== SCO1777, Trehalase, Streptomyces coelicolor ==

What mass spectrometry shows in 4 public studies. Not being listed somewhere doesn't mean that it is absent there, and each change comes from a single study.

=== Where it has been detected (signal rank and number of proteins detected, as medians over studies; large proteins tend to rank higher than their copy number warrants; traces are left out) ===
- cultured cells | rank 1000 of 1900 (3 studies, 660 to 1300)

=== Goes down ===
- 41 h vs 29 h after inoculation (after vs before phosphate depletion) [mycelium of Streptomyces coelicolor M145 from batch fermentations]: 22-fold (n=3)
- strain 2H1I vs wild type [Streptomyces coelicolor colonies grown on SFM agar]: 2-fold (n=3)
- strain 9H1A vs wild type [Streptomyces coelicolor colonies grown on SFM agar]: 3.5-fold (n=3)